tor2 (Serine/threonine-protein kinase tor2) in Schizosaccharomyces pombe

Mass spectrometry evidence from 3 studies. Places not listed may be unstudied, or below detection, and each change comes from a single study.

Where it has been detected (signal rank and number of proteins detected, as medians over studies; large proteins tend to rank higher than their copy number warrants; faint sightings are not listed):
* cultured cells  no. 1200 of 3000 (2 studies, 1100 to 1200)

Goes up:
* thiamine (4 h, slp1 repression) vs 0 h — fission yeast p41-nmt1:slp1 cells grown in EMM — 2-fold (n=4)
* thiamine (5 h, slp1 repression) vs 0 h — fission yeast p41-nmt1:slp1 cells grown in EMM — 1.8-fold (n=4)
* thiamine (6 h, slp1 repression) vs 0 h — fission yeast p41-nmt1:slp1 cells grown in EMM — 2.6-fold (n=4)
* phosphate-free medium for 8 h vs before starvation — Schizosaccharomyces pombe whole-cell lysates — 1.3-fold
* phosphate-free medium for 12 h vs before starvation — Schizosaccharomyces pombe whole-cell lysates — 1.5-fold
* phosphate-free medium for 24 h vs before starvation — Schizosaccharomyces pombe whole-cell lysates — 1.5-fold